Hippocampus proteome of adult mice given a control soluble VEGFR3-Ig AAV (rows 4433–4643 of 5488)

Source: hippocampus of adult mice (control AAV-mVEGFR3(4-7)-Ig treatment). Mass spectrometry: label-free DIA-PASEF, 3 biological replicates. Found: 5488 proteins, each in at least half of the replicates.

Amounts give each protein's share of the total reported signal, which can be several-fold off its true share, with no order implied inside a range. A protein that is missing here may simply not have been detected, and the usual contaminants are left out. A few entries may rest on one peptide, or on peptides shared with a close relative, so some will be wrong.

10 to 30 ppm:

| gene name | description |
| --- | --- |
| Aass | Alpha-aminoadipic semialdehyde synthase, mitochondrial |
| Acot1 | Acyl-coenzyme A thioesterase 1 |
| Acvr1b | Activin receptor type-1B |
| Ago3/Ago2/Ago1 | Protein argonaute-3 |
| Ahsa2 | Activator of 90 kDa heat shock protein ATPase homolog 2 |
| Ajap1 | Adherens junction-associated protein 1 |
| Anapc1 | Anaphase-promoting complex subunit 1 |
| Ankrd17 | Ankyrin repeat domain-containing protein 17 |
| Anxa1 | Annexin A1 |
| Arhgef1 | Rho guanine nucleotide exchange factor 1 |
| Asb6 | Ankyrin repeat and SOCS box protein 6 |
| Atg4b | Cysteine protease ATG4B |
| Atl3 | Atlastin-3 |
| Atp13a1 | Endoplasmic reticulum transmembrane helix translocase |
| Azi2 | 5-azacytidine-induced protein 2 |
| Bcl11a | BCL11 transcription factor A |
| Bpgm | Bisphosphoglycerate mutase |
| Brd4 | Bromodomain-containing protein 4 |
| Camkmt | Calmodulin-lysine N-methyltransferase |
| Cbl | E3 ubiquitin-protein ligase CBL |
| Ccdc97 | Coiled-coil domain-containing protein 97 |
| Cdk16 | Cyclin-dependent kinase 16 |
| Cgnl1 | Cingulin-like protein 1 |
| Chac2 | Putative glutathione-specific gamma-glutamylcyclotransferase 2 |
| Chtop | Chromatin target of PRMT1 protein |
| Clcn3 | H(+)/Cl(-) exchange transporter 3 |
| Clstn3 | Calsyntenin-3 |
| Cmip | C-Maf-inducing protein |
| Cnnm3 | Metal transporter CNNM3 |
| Cnot2 | CCR4-NOT transcription complex subunit 2 |
| Cnot9 | CCR4-NOT transcription complex subunit 9 |
| Cnpy4 | Protein canopy homolog 4 |
| Col12a1 | Collagen alpha-1(XII) chain |
| Commd4 | COMM domain-containing protein 4 |
| Coq8b | Atypical kinase COQ8B, mitochondrial |
| Cox17 | Cytochrome c oxidase copper chaperone |
| Cox7a2l | Cytochrome c oxidase subunit 7A2-like, mitochondrial |
| Cpeb2 | Cytoplasmic polyadenylation element-binding protein 2 |
| Crtc3 | CREB-regulated transcription coactivator 3 |
| Custos | Protein CUSTOS |
| Cwc27 | Spliceosome-associated protein CWC27 homolog |
| Dcaf6 | DDB1- and CUL4-associated factor 6 |
| Dcp1a | mRNA-decapping enzyme 1A |
| Dennd11 | DENN domain-containing protein 11 |
| Dhps | Deoxyhypusine synthase |
| Dkc1 | H/ACA ribonucleoprotein complex subunit DKC1 |
| Dnajb14 | DnaJ homolog subfamily B member 14 |
| Dnajc30 | DnaJ homolog subfamily C member 30, mitochondrial |
| Doc2b/Doc2a | Double C2-like domain-containing protein beta |
| Dock11 | Dedicator of cytokinesis protein 11 |
| Dpy30 | Protein dpy-30 homolog |
| Dtd2 | D-aminoacyl-tRNA deacylase 2 |
| Ehd2 | EH domain-containing protein 2 |
| Elac2 | Zinc phosphodiesterase ELAC protein 2 |
| Elp4 | Elongator complex protein 4 |
| Epb41 | Protein 4.1 |
| Fam131a | Protein FAM131A |
| Fam98a | Protein FAM98A |
| Far1 | Fatty acyl-CoA reductase 1 |
| Fars2 | Phenylalanine--tRNA ligase, mitochondrial |
| Fcho2 | F-BAR domain only protein 2 |
| Fkbp10 | Peptidyl-prolyl cis-trans isomerase FKBP10 |
| Fn1 | Fibronectin |
| Foxp1 | Forkhead box protein P1 |
| Gal3st3 | Galactose-3-O-sulfotransferase 3 |
| Galns | N-acetylgalactosamine-6-sulfatase |
| Gca | Grancalcin |
| Golga4 | Golgin subfamily A member 4 |
| Gprasp1 | G-protein coupled receptor-associated sorting protein 1 |
| Guf1 | Translation factor Guf1, mitochondrial |
| Heatr5b | HEAT repeat-containing protein 5B |
| Hm13 | Signal peptide peptidase |
| Hmbox1 | Homeobox-containing protein 1 |
| Igf2r | Cation-independent mannose-6-phosphate receptor |
| Igfbp7 | Insulin-like growth factor-binding protein 7 |
| Ilvbl | 2-hydroxyacyl-CoA lyase 2 |
| Itga6 | Integrin alpha-6 |
| Iyd | Iodotyrosine deiodinase 1 |
| Jakmip1 | Janus kinase and microtubule-interacting protein 1 |
| Kank4 | KN motif and ankyrin repeat domain-containing protein 4 |
| Kcmf1 | E3 ubiquitin-protein ligase KCMF1 |
| Kcna3 | Potassium voltage-gated channel subfamily A member 3 |
| Kcnc1 | Voltage-gated potassium channel KCNC1 |
| Kcnd3 | A-type voltage-gated potassium channel KCND3 |
| Kcnj6 | G protein-activated inward rectifier potassium channel 2 |
| Kifc2 | Kinesin-like protein KIFC2 |
| Lactb2 | Endoribonuclease LACTB2 |
| Larp4 | La-related protein 4 |
| Leo1 | RNA polymerase-associated protein LEO1 |
| Mad1l1 | Mitotic spindle assembly checkpoint protein MAD1 |
| Map3k10 | Mitogen-activated protein kinase kinase kinase 10 |
| Map3k5 | Mitogen-activated protein kinase kinase kinase 5 |
| Map4k4 | Mitogen-activated protein kinase kinase kinase kinase 4 |
| Mavs | Mitochondrial antiviral-signaling protein |
| Mbnl2 | Muscleblind-like protein 2 |
| Med28 | Mediator of RNA polymerase II transcription subunit 28 |
| Mef2a/Mef2d/Mef2c | Myocyte-specific enhancer factor 2A |
| Mgst1 | Microsomal glutathione S-transferase 1 |
| Micu1 | Calcium uptake protein 1, mitochondrial |
| Mrps30 | Large ribosomal subunit protein mL65 |
| Mrps31 | Small ribosomal subunit protein mS31 |
| Msto1 | Protein misato homolog 1 |
| Mtmr3 | Phosphatidylinositol-3,5-bisphosphate 3-phosphatase MTMR3 |
| Mtmr6 | Phosphatidylinositol-3,5-bisphosphate 3-phosphatase MTMR6 |
| Mtus2 | Microtubule-associated tumor suppressor candidate 2 homolog |
| Naa20 | N-alpha-acetyltransferase 20 |
| Nek6 | Serine/threonine-protein kinase Nek6 |
| Neto1 | Neuropilin and tolloid-like protein 1 |
| Nfat5 | Nuclear factor of activated T-cells 5 |
| Nkiras2 | NF-kappa-B inhibitor-interacting Ras-like protein 2 |
| Nmnat3 | Nicotinamide/nicotinic acid mononucleotide adenylyltransferase 3 |
| Npdc1 | Neural proliferation differentiation and control protein 1 |
| Nup35 | Nucleoporin NUP35 |
| Odr4 | Protein odr-4 homolog |
| Oxnad1 | Oxidoreductase NAD-binding domain-containing protein 1 |
| Papss2 | Bifunctional 3'-phosphoadenosine 5'-phosphosulfate synthase 2 |
| Pcdh19 | Protocadherin-19 |
| Pcyt1a | Choline-phosphate cytidylyltransferase A |
| Pde4a | 3',5'-cyclic-AMP phosphodiesterase 4A |
| Peak1 | Inactive tyrosine-protein kinase PEAK1 |
| Pelo | Protein pelota homolog |
| Pik3ca | Phosphatidylinositol 4,5-bisphosphate 3-kinase catalytic subunit alpha isoform |
| Pip4p2 | Type 2 phosphatidylinositol 4,5-bisphosphate 4-phosphatase |
| Pja1 | E3 ubiquitin-protein ligase Praja-1 |
| Plcb3 | 1-phosphatidylinositol 4,5-bisphosphate phosphodiesterase beta-3 |
| Pld2 | Phospholipase D2 |
| Plekha1 | Pleckstrin homology domain-containing family A member 1 |
| Plekha6 | Pleckstrin homology domain-containing family A member 6 |
| Plrg1 | Pleiotropic regulator 1 |
| Pls1 | Plastin-1 |
| Pnkp | Bifunctional polynucleotide phosphatase/kinase |
| Polr2d | DNA-directed RNA polymerase II subunit RPB4 |
| Polr2e | DNA-directed RNA polymerases I, II, and III subunit RPABC1 |
| Ppm1k | Protein phosphatase Mn(2+)-dependent 1K |
| Ppp1r10 | Serine/threonine-protein phosphatase 1 regulatory subunit 10 |
| Ppp3cc | Serine/threonine-protein phosphatase 2B catalytic subunit gamma isoform |
| Prickle1 | Prickle-like protein 1 |
| Ptcd3 | Small ribosomal subunit protein mS39 |
| Pygl | Glycogen phosphorylase, liver form |
| Q3TQI7 | Splicing factor C9orf78 homolog |
| Rbfox1 | RNA binding protein fox-1 homolog 1 |
| Rbm10 | RNA-binding protein 10 |
| Rbmx | RNA-binding motif protein, X chromosome |
| Reep5 | Receptor expression-enhancing protein 5 |
| Rfesd | Rieske domain-containing protein |
| Rimoc1 | RAB7A-interacting MON1-CCZ1 complex subunit 1 |
| Rnf20 | E3 ubiquitin-protein ligase BRE1A |
| Rock1 | Rho-associated protein kinase 1 |
| Rpe | Ribulose-phosphate 3-epimerase |
| Ryr3/Ryr1/Ryr2 | Ryanodine receptor 3 |
| S100a11 | Protein S100-A11 |
| Scfd2 | Sec1 family domain-containing protein 2 |
| Sdhaf4 | Succinate dehydrogenase assembly factor 4, mitochondrial |
| Sec14l1 | SEC14-like protein 1 |
| Selenot | Thioredoxin reductase-like selenoprotein T |
| Sema4d | Semaphorin-4D |
| Senp8 | Sentrin-specific protease 8 |
| Septin10 | Septin-10 |
| Sestd1 | SEC14 domain and spectrin repeat-containing protein 1 |
| Sh3bp1 | SH3 domain-binding protein 1 |
| Shc3 | SHC-transforming protein 3 |
| Shd | SH2 domain-containing adapter protein D |
| Shmt1/Shmt2 | Serine hydroxymethyltransferase, cytosolic |
| Slc25a10 | Mitochondrial dicarboxylate carrier |
| Slc25a16 | Solute carrier family 25 member 16 |
| Slc25a35 | Solute carrier family 25 member 35 |
| Slc9a7 | Sodium/hydrogen exchanger 7 |
| Smndc1 | Survival of motor neuron-related-splicing factor 30 |
| Sos1 | Son of sevenless homolog 1 |
| Sos2/Sos1 | Son of sevenless homolog 2 |
| Stau1 | Double-stranded RNA-binding protein Staufen homolog 1 |
| Steep1 | STING ER exit protein |
| Strip2 | Striatin-interacting proteins 2 |
| Synm | Synemin |
| Tamm41 | Phosphatidate cytidylyltransferase, mitochondrial |
| Tcf20 | Transcription factor 20 |
| Terf2ip | Telomeric repeat-binding factor 2-interacting protein 1 |
| Tgfbrap1 | Transforming growth factor-beta receptor-associated protein 1 |
| Thnsl2 | Threonine synthase-like 2 |
| Thsd7a | Thrombospondin type-1 domain-containing protein 7A |
| Thumpd3 | tRNA (guanine(6)-N(2))-methyltransferase THUMP3 |
| Tiam2 | Rho guanine nucleotide exchange factor TIAM2 |
| Tle1/Tle4 | Transducin-like enhancer protein 1 |
| Tmem87a | Transmembrane protein 87A |
| Tnks | Poly [ADP-ribose] polymerase tankyrase-1 |
| Tp53bp2 | Apoptosis-stimulating of p53 protein 2 |
| Trappc11 | Trafficking protein particle complex subunit 11 |
| Trhde | Thyrotropin-releasing hormone-degrading ectoenzyme |
| Trim33 | E3 ubiquitin-protein ligase TRIM33 |
| Tssc4 | U5 small nuclear ribonucleoprotein TSSC4 |
| Tstd3 | Thiosulfate sulfurtransferase/rhodanese-like domain-containing protein 3 |
| Ttc9b | Tetratricopeptide repeat protein 9B |
| Tubg2 | Tubulin gamma-2 chain |
| U2af1 | Splicing factor U2AF 35 kDa subunit |
| Ubap1 | Ubiquitin-associated protein 1 |
| Ube2fb/Ube2f | NEDD8-conjugating enzyme UBE2F-B |
| Ube2g2 | Ubiquitin-conjugating enzyme E2 G2 |
| Ubr3 | E3 ubiquitin-protein ligase UBR3 |
| Ulk2 | Serine/threonine-protein kinase ULK2 |
| Unc5a | Netrin receptor UNC5A |
| Vamp3 | Vesicle-associated membrane protein 3 |
| Vars2 | Valine--tRNA ligase, mitochondrial |
| Vash1 | Tubulinyl-Tyr carboxypeptidase 1 |
| Vtn | Vitronectin |
| Wdr6 | tRNA (34-2'-O)-methyltransferase regulator WDR6 |
| Xrn1 | 5'-3' exoribonuclease 1 |
| Yme1l1 | ATP-dependent zinc metalloprotease YME1L1 |
| Ythdc1 | YTH domain-containing protein 1 |
| Ythdf2 | YTH domain-containing family protein 2 |
| Zdhhc5 | Palmitoyltransferase ZDHHC5 |
| Zzef1 | Zinc finger ZZ-type and EF-hand domain-containing protein 1 |